# Homo sapiens ND5, NADH-ubiquinone oxidoreductase chain 5

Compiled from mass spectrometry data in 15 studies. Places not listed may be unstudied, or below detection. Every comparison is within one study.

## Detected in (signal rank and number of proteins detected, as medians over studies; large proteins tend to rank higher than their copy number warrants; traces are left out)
* interventricular septum	no. 350 of 5400 (1 study)
* prostate tumor orthograft (Homo sapiens with Mus musculus)	no. 650 of 3000 (1 study)
* organotypic epidermis	no. 1900 of 6700 (1 study)
* craniopharyngioma	no. 2000 of 5300 (1 study)
* meninges	no. 1400 of 2400 (1 study)
* heart	no. 1800 of 2800 (1 study)
* colon organoids	no. 2100 of 3300 (1 study)
* AML cells	no. 2700 of 5700 (1 study)
* breast	no. 4500 of 7300 (1 study)

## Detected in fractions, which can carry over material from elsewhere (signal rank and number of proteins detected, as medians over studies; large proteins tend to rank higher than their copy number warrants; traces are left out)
* kidney tubulointerstitium, cellular fraction	no. 400 of 2000 (1 study)
* glomerulus, cellular fraction	no. 530 of 2300 (1 study)

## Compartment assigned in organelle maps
* mitochondrion	HEK293 cells

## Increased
* surgically resected breast tissue from patients with triple-negative breast cancer; triple-negative breast tumor vs matched adjacent non-tumor tissue: 1.6x (n=9)

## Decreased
* formalin-fixed paraffin-embedded tissue from colorectal cancer patients; primary colorectal cancer tumour vs normal colon tissue: 2.3x (n=16)
* human HT-29 colorectal adenocarcinoma cells; 25 µM mitragynine (24 h) vs DMSO vehicle: 1.7x (n=5)
* formalin-fixed paraffin-embedded pancreas tissue from people; acinar cell carcinoma vs normal: 1.6x (n=9)
* formalin-fixed paraffin-embedded pancreas tissue from people; pancreatic ductal adenocarcinoma vs normal: quantified only in normal (n=9)

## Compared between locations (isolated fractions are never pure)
* laser-microdissected formalin-fixed paraffin-embedded lung sections from people with idiopathic pulmonary fibrosis; blood vessels vs alveoli: 2.2x higher (n=3)